Myosin-9 (myh9a), Danio rerio [F8W3L6]

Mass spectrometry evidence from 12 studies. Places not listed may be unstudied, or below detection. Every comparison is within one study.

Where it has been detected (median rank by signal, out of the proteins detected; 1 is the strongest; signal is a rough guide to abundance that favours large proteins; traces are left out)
- sperm: rank 22 of 4700 (1 study)
- PAC2 cells: rank 170 of 6400 (1 study)
- larval trunk: rank 370 of 5700 (1 study)
- embryo: rank 390 of 4600 (2 studies, 300 to 480)
- eye: rank 320 of 2700 (1 study)
- larva: rank 400 of 3700 (2 studies, 170 to 640)
- atrium: rank 1000 of 5300 (1 study)
- endothelial cells: rank 670 of 2000 (1 study)
- liver: rank 2000 of 5200 (1 study)
- ventricle: rank 2400 of 5000 (1 study)

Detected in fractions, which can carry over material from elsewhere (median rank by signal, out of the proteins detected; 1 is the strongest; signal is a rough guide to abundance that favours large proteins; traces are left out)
- lens, cortex: rank 310 of 1600 (1 study)
- lens, nucleus: rank 400 of 1500 (1 study)

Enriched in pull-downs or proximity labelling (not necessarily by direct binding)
- BONCAT (DBCO-agarose click) pull-downs from whole zebrafish larvae | AHA-labeled (4 mM, 48 h) vs unlabeled control | 3.6-fold (n=3)